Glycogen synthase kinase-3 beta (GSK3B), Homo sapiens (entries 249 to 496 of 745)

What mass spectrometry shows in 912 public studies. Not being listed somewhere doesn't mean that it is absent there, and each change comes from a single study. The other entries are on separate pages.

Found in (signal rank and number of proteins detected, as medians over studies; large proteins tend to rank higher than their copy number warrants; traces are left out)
NCI-H660 cells: #3000 of 9500 (1 study)
differentiated neurons: #1800 of 3200 (1 study)
brain microvascular endothelial cells: #2200 of 4900 (5 studies, 1800 to 3100)
head and neck squamous cell carcinoma tumor: #3000 of 9200 (1 study)
LNCaP cells: #2500 of 6100 (6 studies, 1300 to 3100)
HEK293 cells: #2600 of 6800 (37 studies, middle half 2200 to 3200)
MCF-7 cells: #2300 of 5200 (26 studies, middle half 1900 to 2500)
MEL202 R625G-DEG cells: #2800 of 7900 (1 study)
colorectal tumor: #3100 of 10000 (1 study)
HPB-ALL cells: #1800 of 3200 (1 study)
D283 Med cells: #3100 of 9600 (1 study)
U2OS cells: #2200 of 5000 (19 studies, middle half 1900 to 2500)
HEK293T cells: #2400 of 5700 (32 studies, middle half 2100 to 3300)
SNU-C5 cells: #2800 of 8000 (1 study)
ERα-CALUX cells: #2200 of 4700 (1 study)
trophectoderm-like cells: #2900 of 8600 (1 study)
PSN1 cells: #3000 of 8900 (1 study)
MOLT-16 cells: #1800 of 3400 (1 study)
OE33 cells: #2100 of 4600 (2 studies, 1700 to 2600)
SNU-387 cells: #2500 of 6300 (2 studies, 2200 to 2800)
SW480 cells: #2700 of 7400 (6 studies, 1600 to 3600)
SK-OV-3 cells: #2100 of 4400 (4 studies, 1200 to 2500)
SKOV3-IP1 cells: #2500 of 6300 (1 study)
OKF6/TERT1 cells: #2100 of 4100 (1 study)
U937 cells: #2500 of 6100 (4 studies, 2300 to 3000)
NCI-H1975 cells: #2400 of 5500 (2 studies, 2100 to 2600)
mesangial cells: #2700 of 6800 (1 study)
tumor interstitial fluid: #1500 of 2200 (1 study)
Huh-7 Lunet cells: #1700 of 2700 (1 study)
AGS cells: #2300 of 5300 (3 studies, 2200 to 2500)
melanoma: #2800 of 7300 (3 studies, 1800 to 3800)
pancreatic cancer cells: #2700 of 7000 (2 studies, 2000 to 3400)
LGG275 astrocytoma cells: #2400 of 5300 (1 study)
MAST109 cells: #3000 of 8700 (1 study)
AC16 cells: #2600 of 6500 (2 studies, 2600 to 2700)
ECRF24 cells: #1900 of 3300 (1 study)
HFFF-TERT fibroblasts (Homo sapiens with Vaccinia virus): #2700 of 6900 (2 studies, 2400 to 3000)
LM3 cells: #2400 of 5300 (1 study)
SW48 cells: #1900 of 3400 (1 study)
Huh7 cells: #2800 of 7400 (9 studies, middle half 2500 to 4200)
T cells: #2300 of 4800 (4 studies, 2000 to 2800)
skeletal muscle: #2100 of 4200 (5 studies, 120 to 2600)
IMR-32 cells: #1800 of 3200 (1 study)
ES-2 cells: #2300 of 4800 (1 study)
KARPAS-45 cells: #1900 of 3400 (1 study)
HFFF-TERT fibroblasts: #2700 of 6900 (2 studies, 2600 to 2900)
HMC3 cells: #2900 of 8100 (2 studies, 2300 to 3500)
WPMY-1 cells: #1800 of 3100 (1 study)
fibroblasts: #2500 of 6000 (4 studies, 1700 to 3300)
lung microvascular endothelial cells: #2200 of 4600 (1 study)
C-28/I2 cells: #2000 of 3800 (1 study)
Caki-1 cells: #1900 of 3400 (1 study)
SIG-M5 cells: #2500 of 5800 (1 study)
kidney organoids: #2000 of 3800 (2 studies, 1800 to 2300)
LP-1 cells: #3000 of 8100 (1 study)
HFE145 cells: #1600 of 2400 (1 study)
pluripotent stem cells: #2500 of 5600 (1 study)
K562 cells: #2800 of 7000 (14 studies, middle half 2100 to 3400)
NCI-H1650 cells: #1900 of 3300 (1 study)
RPTEC/TERT1 cells: #1700 of 2700 (1 study)
pancreatic stellate cells: #2200 of 4200 (1 study)
RPMI-8226 cells: #2600 of 6200 (2 studies, 2300 to 3000)
SD-1 cells: #2500 of 5700 (1 study)
SK-N-BE(2)-C cells: #2300 of 4700 (1 study)
jejunal enteroids: #2700 of 6700 (1 study)
left ventricle myocardium: #1800 of 2700 (2 studies, 1700 to 1800)
cultured adipocytes: #2600 of 6000 (1 study)
interventricular septum: #2500 of 5400 (1 study)
SKM-1 cells: #2600 of 6000 (1 study)
OCI-AML2 cells: #2400 of 5200 (2 studies, 2300 to 2500)
synovial fibroblasts: #2600 of 6000 (1 study)
KG-1 cells: #2600 of 6000 (1 study)
HEK293A cells: #2200 of 4400 (1 study)
Caco-2 cells (Homo sapiens with Severe acute respiratory syndrome coronavirus 2): #2600 of 5900 (2 studies, 2400 to 2800)
Tig120 fibroblasts: #2000 of 3500 (1 study)
patient-derived glioblastoma cells: #2200 of 4100 (1 study)
VL-17A cells: #2600 of 6100 (1 study)
iPSC-derived cardioids: #2300 of 4600 (1 study)
MV4-11 cells: #2800 of 6700 (5 studies, 2600 to 3900)
OCI-AML5 cells: #2600 of 5900 (1 study)
hepatic stellate cells: #2700 of 6400 (1 study)
SW480 and SW620 cells: #2100 of 3700 (1 study)
endometrium: #2100 of 4000 (1 study)
SUP-T1 cells: #1900 of 3100 (1 study)
92-1 cells: #1900 of 2900 (1 study)
NBL-S cells: #2100 of 3900 (1 study)
AML cells: #2600 of 5700 (2 studies, 2300 to 2800)
SCC61 cells: #2000 of 3300 (1 study)
brown adipocytes: #1900 of 3100 (1 study)
SW1463 cells: #3200 of 8600 (1 study)
OVCAR-3 cells: #3200 of 8700 (2 studies, 2000 to 4400)
U251 cells: #2800 of 6600 (2 studies, 2200 to 3500)
pheochromocytoma cells: #2100 of 3600 (1 study)
ARPE-19 cells: #2800 of 6600 (2 studies, 2400 to 3200)
THP-1 macrophages (Homo sapiens with Vaccinia virus): #2900 of 7200 (1 study)
Ramos cells: #2600 of 5500 (4 studies, 1700 to 3800)
KG-1a cells: #2700 of 6000 (1 study)
H1299 cells: #3000 of 7500 (2 studies, 2800 to 3200)
JHOC-5 cells: #2900 of 6900 (2 studies, 2200 to 3600)
KGN cells: #2300 of 4600 (2 studies, 2200 to 2500)
ML-2 cells: #2700 of 5800 (1 study)
EBC-1 cells: #2900 of 7100 (1 study)
CCRF-CEM cells: #2100 of 3600 (1 study)
PNT1A cells: #2500 of 5300 (1 study)
DLD-1 cells: #2600 of 5600 (6 studies, 1600 to 2900)
HMEC-1 cells: #2000 of 3300 (1 study)
iPSC-derived macrophages: #3000 of 7200 (2 studies, 2500 to 3400)
adipocytes: #1900 of 3000 (1 study)
cardiac fibroblasts: #2200 of 3900 (1 study)
bone marrow mesenchymal progenitor cells: #2100 of 3500 (1 study)
MDA-MB-231 cells: #2600 of 5600 (20 studies, middle half 2400 to 3500)
MCF10A cells: #2800 of 6300 (7 studies, 1800 to 3300)
IGROV1 cells: #2500 of 5200 (1 study)
SK-N-BE(2) cells (Homo sapiens with Human alphaherpesvirus 3): #2600 of 5600 (1 study)
NCH82 cells: #1800 of 2600 (1 study)
macrophages: #2100 of 3600 (2 studies, 1600 to 2600)
RPE1 cells: #2500 of 5100 (2 studies, 2100 to 3000)
HL-60 cells: #2600 of 5500 (4 studies, 2100 to 3500)
Caco-2 cells: #2600 of 5200 (5 studies, 1000 to 2700)
cytotrophoblast progenitor cells: #1900 of 2900 (1 study)
HCCLM3 cells: #2700 of 5800 (1 study)
urinary bladder: #2400 of 4600 (1 study)
MM6 cells: #2700 of 5900 (1 study)
iPS cells: #3000 of 7100 (2 studies, 2800 to 3200)
LS1034 cells: #3100 of 7900 (1 study)
NB4 cells: #2800 of 6000 (1 study)
RD cells: #3100 of 7700 (2 studies, 3000 to 3300)
THP-1 macrophages: #2700 of 5600 (4 studies, 1900 to 3100)
testis: #2700 of 5700 (1 study)
NCI-H23 cells: #2800 of 6100 (2 studies, 1900 to 3700)
Mono-Mac-6 cells: #2800 of 6000 (1 study)
LS174T cells: #2500 of 4700 (2 studies, 1900 to 3000)
SaOS-2 cells: #3000 of 7000 (1 study)
skin: #2600 of 5000 (4 studies, 2100 to 2600)
patient-derived tumoroids: #2900 of 6600 (1 study)
skin organoid epidermis: #3100 of 7100 (1 study)
Mast97 cells: #3400 of 8700 (1 study)
CD8+ CAR-T cells: #2900 of 6400 (1 study)
THP-1 cells: #2900 of 6100 (9 studies, middle half 2700 to 3400)
iPSC-derived midbrain progenitor cells: #3000 of 6700 (1 study)
Hs 578T cells: #2800 of 5600 (2 studies, 2600 to 2900)
BT-549 cells: #3100 of 7200 (2 studies, 2900 to 3300)
colorectal cancer organoids: #2900 of 6400 (1 study)
DU145 cells: #2900 of 6200 (2 studies, 2600 to 3200)
Panc-1 cells: #3000 of 6800 (4 studies, 2200 to 3500)
A549 cells (Homo sapiens with Influenza B virus): #2700 of 5300 (1 study)
T47D cells: #2800 of 5700 (4 studies, 2200 to 3200)
PL-21 cells: #2800 of 5700 (1 study)
stem cell-derived cardiomyocyte aggregates: #2300 of 4000 (1 study)
T2 cells: #2500 of 4700 (1 study)
monocyte-derived macrophages: #2800 of 5700 (4 studies, 2700 to 3100)
stratum corneum: #2200 of 3500 (1 study)
pancreatic islets: #2800 of 5800 (2 studies, 2400 to 3200)
iPSC-derived podocytes: #2200 of 3400 (1 study)
low-grade serous ovarian carcinoma cell lines: #2700 of 5500 (1 study)
Caki-2 cells: #2100 of 3300 (1 study)
K029A cells: #3000 of 6600 (1 study)
trophectoderm stem cells: #2000 of 3000 (1 study)
BJ-5ta cells: #3000 of 6400 (1 study)
fibroblasts (Homo sapiens with human cytomegalovirus): #3000 of 6600 (1 study)
GSC456 glioblastoma stem cells: #3100 of 7000 (1 study)
MOLM-13 cells: #2800 of 5800 (3 studies, 1800 to 3100)
SK-BR-3 cells: #2500 of 4400 (2 studies, 2000 to 3000)
breast: #3000 of 6600 (2 studies, 2100 to 4000)
SUM159PT cells: #2800 of 5600 (5 studies, 2300 to 3500)
HCT116 cells: #2900 of 6000 (24 studies, middle half 2500 to 3200)
brainstem organoids: #2100 of 3000 (1 study)
KURAMOCHI cells: #2700 of 5100 (1 study)
AsPC-1 cells: #3100 of 6700 (1 study)
mammary epithelial and breast cancer cell lines: #2500 of 4300 (1 study)
EOL-1 cells: #2900 of 5900 (1 study)
MM.1S cells: #2800 of 5400 (7 studies, 2400 to 3600)
SK-MEL-239 cells: #2600 of 4700 (1 study)
prostate cancer organoids: #3200 of 7100 (1 study)
SK-HEP-1 cells: #2300 of 3600 (1 study)
colorectal adenoma: #2800 of 5200 (2 studies, 2200 to 3300)
gastric cancer cell lines: #3300 of 7500 (1 study)
Kasumi-1 cells: #2700 of 5000 (2 studies, 2600 to 2900)
ACHN cells: #2200 of 3400 (1 study)
glioblastoma primary cells: #2200 of 3200 (1 study)
bone marrow mesenchymal stem cells: #3200 of 7100 (1 study)
coronary artery endothelial cells: #2600 of 4800 (2 studies, 2200 to 3100)
leukemic stem/progenitor cells: #3400 of 7800 (1 study)
lung tumor: #2900 of 5700 (4 studies, 2300 to 4000)
T-REx-293 cells: #3200 of 7100 (2 studies, 2900 to 3500)
valve interstitial cells: #3400 of 7600 (1 study)
HepAD38 cells: #2600 of 4400 (1 study)
HFF-1 cells: #2800 of 5400 (3 studies, 2600 to 3000)
A673 cells: #3000 of 5900 (2 studies, 2600 to 3300)
SET-2 cells: #3000 of 5900 (1 study)
KCNR cells: #3600 of 8700 (1 study)
intestinal epithelial cell monolayers: #2900 of 5500 (1 study)
2102Ep cells: #2200 of 3200 (1 study)
Huh7 xenograft tumor (Homo sapiens with Mus musculus): #2600 of 4400 (1 study)
peripheral blood mononuclear cells: #3100 of 6500 (2 studies, 2200 to 4100)
T-ALL cells: #3400 of 7500 (1 study)
HEL92.1.7 cells: #3000 of 5800 (1 study)
liver: #2800 of 5100 (5 studies, 2300 to 3800)
embryonic stem cells: #3300 of 7200 (5 studies, 2200 to 4600)
osteoblasts: #3300 of 7100 (1 study)
NCI-H838 cells: #2200 of 3100 (1 study)
urothelial cells: #3400 of 7500 (1 study)
skeletal muscle myotubes: #2300 of 3400 (2 studies, 2200 to 2400)
UPMM3 cells: #2200 of 3200 (1 study)
UT-7 cells: #3000 of 5900 (1 study)
OCI-AML3 cells: #2800 of 5200 (2 studies, 2700 to 3000)
cancer-associated fibroblasts: #3200 of 6700 (2 studies, 2400 to 4000)
exocrine pancreas: #3200 of 6700 (1 study)
mobilized peripheral blood CD34+ cells: #3600 of 8300 (1 study)
CuFi-5 cells: #2400 of 3700 (1 study)
HepG2 cells: #3200 of 6400 (16 studies, middle half 2600 to 3400)
OVSAHO cells: #2800 of 5000 (1 study)
DKFZ-BT40 cells: #3000 of 5600 (1 study)
cervical squamous cell carcinoma cells: #3200 of 6300 (1 study)
PLB-985 cells: #3100 of 5900 (1 study)
aortic valve: #2500 of 3800 (1 study)
bone marrow plasma cells: #3100 of 5900 (1 study)
iPSC-derived cardiac cells: #3300 of 6800 (1 study)
HCC1937 cells: #2600 of 4100 (1 study)
bone marrow stromal stem cells: #2500 of 3700 (1 study)
cancer cell lines: #3400 of 6900 (2 studies, 2400 to 4300)
blood neutrophils: #2800 of 4700 (2 studies, 2600 to 2900)
urothelial cells (Homo sapiens with BK polyomavirus): #3500 of 7500 (1 study)
soleus muscle: #2800 of 4700 (2 studies, 2100 to 3500)
craniopharyngioma: #2400 of 3600 (1 study)
coronary artery smooth muscle cells: #2500 of 3800 (1 study)
thoracic aorta: #3400 of 6800 (1 study)
MIA PaCa-2 cells: #3200 of 6100 (7 studies, 1600 to 4200)
HFF-1 cells (Homo sapiens with Human betaherpesvirus 5): #2900 of 5100 (1 study)
rectal cancer: #2600 of 4000 (1 study)
intestinal organoid monolayers (Homo sapiens with microbial community): #3300 of 6300 (1 study)
A549-ACE2 cells: #3100 of 5700 (3 studies, 2300 to 4200)
A549 cells (Homo sapiens with Severe acute respiratory syndrome coronavirus 2): #3100 of 5500 (2 studies, 2400 to 3700)
NCI-H2030 cells: #3100 of 5600 (2 studies, 3100 to 3200)
hESC-derived organoids: #3500 of 7200 (1 study)
giant cell tumor of bone cells: #3500 of 7000 (1 study)
HCT-15 cells: #3200 of 5900 (2 studies, 2700 to 3700)
esophagus: #3200 of 5900 (2 studies)
mature monocyte-derived dendritic cells: #2600 of 3800 (1 study)
AC16 cells (Homo sapiens with Severe acute respiratory syndrome coronavirus 2): #2800 of 4400 (1 study)
ovarian tumor: #3600 of 7300 (3 studies, 3300 to 3600)
skin-derived mast cells: #2700 of 4100 (1 study)
A549 cells (Homo sapiens with Influenza A virus): #3900 of 8600 (1 study)
LNCaP AI cells: #3500 of 6700 (1 study)
A549-ACE2 cells (Homo sapiens with Severe acute respiratory syndrome coronavirus 2): #3200 of 5700 (3 studies, 2600 to 4000)
MDA-MB-415 cells: #2700 of 4000 (1 study)
RS4;11 cells: #3300 of 5800 (1 study)
right atrial appendage: #2700 of 3900 (1 study)